PA3208, Putative NAD(P)H nitroreductase in Pseudomonas aeruginosa [Q9HZ32]

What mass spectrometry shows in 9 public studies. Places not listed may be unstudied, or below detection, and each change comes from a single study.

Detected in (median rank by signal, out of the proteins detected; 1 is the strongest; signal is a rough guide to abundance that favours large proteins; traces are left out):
* cultured cells — rank 820 of 2800 (9 studies, middle half 700 to 1000)
* cultured cells (Pseudomonas aeruginosa with Pseudomonas phage phiKZ) — rank 1200 of 3300 (1 study)
* intracellular in epithelial cells (Pseudomonas aeruginosa with Homo sapiens) — rank 2300 of 4200 (1 study)

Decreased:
* carbenicillin (4 h) vs untreated 4 h control [Pseudomonas aeruginosa clinical isolate LESB58 grown in cation-adjusted Mueller-Hinton broth]: 2.1-fold (n=4)